Cntnap5a Contactin-associated protein like 5-1 in Mus musculus

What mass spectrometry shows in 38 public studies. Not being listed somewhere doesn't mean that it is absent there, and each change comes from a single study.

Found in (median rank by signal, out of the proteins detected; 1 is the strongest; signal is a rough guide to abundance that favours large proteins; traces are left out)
• cerebrospinal fluid: #1200 of 2100 (2 studies, 1100 to 1200)
• cortex: #2500 of 6700 (1 study)
• nucleus accumbens: #2500 of 5400 (1 study)
• hypothalamus: #3000 of 7100 (3 studies, 2700 to 3900)
• kidney: #3500 of 9400 (2 studies, 1500 to 5600)
• striatum: #3700 of 8300 (2 studies, 3000 to 4300)
• prefrontal cortex: #3300 of 6300 (2 studies, 3100 to 3500)
• brain: #3500 of 6900 (15 studies, middle half 2900 to 4200)
• hippocampus: #3600 of 7100 (6 studies, 2300 to 4500)
• thalamus: #4400 of 8800 (1 study)
• dentate gyrus: #3300 of 4700 (1 study)
• cerebral cortex: #4200 of 7100 (4 studies, 3100 to 4800)
• liver: #6200 of 11000 (1 study)

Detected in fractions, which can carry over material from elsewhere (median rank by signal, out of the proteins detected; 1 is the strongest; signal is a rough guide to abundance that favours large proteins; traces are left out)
• brain, membranes: #1100 of 3900 (1 study)

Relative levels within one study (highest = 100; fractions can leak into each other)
• brain 100, kidney 73, liver 55

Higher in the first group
• kidney of C57BL/6J mice | 4 weeks vs 1 week of age | 2× (n=10)

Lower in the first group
• cranial motor neurons induced from mouse embryonic stem cells | cyclopiazonic acid (36 h) vs untreated | 2.1× (n=2)

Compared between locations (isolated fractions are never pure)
• Mus musculus | cranial vs spinal motor neurons, both untreated at 0 h | 3.2× higher (n=2)
• Mus musculus | kidney vs brain | 1.4× lower (n=2)
• Mus musculus | liver vs brain | 1.8× lower (n=2)